MAOB, Amine oxidase in Macaca fascicularis

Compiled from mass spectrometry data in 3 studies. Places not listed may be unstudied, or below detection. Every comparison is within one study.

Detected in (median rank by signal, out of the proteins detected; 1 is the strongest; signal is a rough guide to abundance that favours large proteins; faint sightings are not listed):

• liver; rank 61 of 4300 (1 study)
• spinal cord; rank 130 of 5200 (1 study)
• cerebral cortex; rank 230 of 5300 (1 study)

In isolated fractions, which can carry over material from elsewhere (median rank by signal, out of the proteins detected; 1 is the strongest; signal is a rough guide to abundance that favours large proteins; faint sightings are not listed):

• cerebral cortex, synaptosomes; rank 460 of 7900 (1 study)